**tag-273 (LIM zinc-binding domain-containing protein) in Caenorhabditis elegans**

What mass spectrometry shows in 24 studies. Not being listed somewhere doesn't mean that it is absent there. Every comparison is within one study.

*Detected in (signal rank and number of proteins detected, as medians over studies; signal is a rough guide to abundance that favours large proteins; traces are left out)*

* dauer larva | no. 400 of 3100 (1 study)
* young adult | no. 580 of 5200 (2 studies, 220 to 940)
* whole animal | no. 800 of 4700 (4 studies, 240 to 1500)
* larva | no. 1100 of 3300 (1 study)
* whole organism | no. 1200 of 3800 (7 studies, 170 to 2000)
* whole body | no. 1600 of 5100 (5 studies, 750 to 2700)

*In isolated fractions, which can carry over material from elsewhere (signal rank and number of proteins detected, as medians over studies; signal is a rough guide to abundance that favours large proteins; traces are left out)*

* whole-animal lysate, soluble fraction | no. 670 of 4000 (1 study)

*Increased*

* whole L1 larvae of Caenorhabditis elegans (wild type N2) | UV-B (60 mJ/cm2, 6 h) vs mock treatment | 1.6× (n=5)
* whole adult C. elegans worms | day 5 vs day 1 of adulthood, wild type | 1.8× (n=4)
* whole adult C. elegans worms | daf-2(e1370) vs wild type, both at day 15 of adulthood | 1.9× (n=4)

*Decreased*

* whole daf-2(e1370) mutant Caenorhabditis elegans larvae | L3 larvae (exiting dauer) vs dauer larvae | 7.3× (n=3)

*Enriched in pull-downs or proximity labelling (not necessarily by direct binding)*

* streptavidin pull-downs from L4-stage Caenorhabditis elegans worms grown on OP50 with biotin at 25 C | MSTR-1::TurboID pull-down vs wild-type N2 (no TurboID) | quantified only in MSTR-1 TurboID (n=3)
* streptavidin pull-downs of biotinylated proteins from whole Caenorhabditis elegans animals | DAF-16::TurboID pull-down vs control line pull-down, wild-type background | 20× (n=3)
* TurboID proximity-labelling pull-downs from adult Caenorhabditis elegans | TurboID::PRG-1 pull-down vs TurboID::PIE-1 3'UTR control | 2.4× (n=3)
* TurboID proximity-labelling pull-downs from adult Caenorhabditis elegans | TurboID::NPP-14 pull-down vs TurboID::PIE-1 3'UTR control | 2.7× (n=3)
* streptavidin pull-downs from whole-worm lysates of Caenorhabditis elegans | SUTU-7::TurboID pull-down vs rab-3 promoter TurboID control pull-down | 9.9× (n=3)